# SCD domain-containing protein (STAG1) in Gallus gallus

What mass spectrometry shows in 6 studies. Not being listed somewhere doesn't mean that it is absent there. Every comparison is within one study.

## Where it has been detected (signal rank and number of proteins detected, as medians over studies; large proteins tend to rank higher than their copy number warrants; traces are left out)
• chondrogenic micromass culture [rank 2100 of 5900 (1 study)]
• bursa of Fabricius (Gallus gallus with Reticuloendotheliosis virus) [rank 3200 of 5600 (1 study)]
• brain [rank 3600 of 6300 (1 study)]
• DT40 cells [rank 3600 of 6100 (1 study)]

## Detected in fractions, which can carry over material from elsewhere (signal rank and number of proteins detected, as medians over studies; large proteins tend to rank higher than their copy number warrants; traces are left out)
• DT40 cells, chromatin [rank 1100 of 4200 (1 study)]

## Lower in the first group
• day 15 vs day 1 of chondrogenic culture [chondrogenic micromass cultures from chicken embryonic limb bud chondroprogenitor cells]: 2.3× (n=3)
• day 6 vs day 1 of chondrogenic culture [chondrogenic micromass cultures from chicken embryonic limb bud chondroprogenitor cells]: 1.7× (n=3)

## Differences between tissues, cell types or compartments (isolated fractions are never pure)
• migrasomes (collagen) vs cell body [Gallus gallus embryo cells]: 1.4× lower (n=3)